# BIRC6 (Baculoviral IAP repeat containing 6) in Sus scrofa [F1S402]

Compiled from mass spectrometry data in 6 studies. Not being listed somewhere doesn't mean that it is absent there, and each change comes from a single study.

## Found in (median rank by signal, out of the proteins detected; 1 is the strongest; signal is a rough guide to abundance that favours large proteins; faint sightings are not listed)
• pancreatic ductal organoids; no. 3100 of 8300 (1 study)
• anterior pituitary cells; no. 2900 of 6400 (1 study)
• cecum; no. 2300 of 3500 (1 study)
• liver; no. 3500 of 5600 (1 study)
• pancreas; no. 4000 of 6900 (1 study)
• lung; no. 4100 of 6100 (1 study)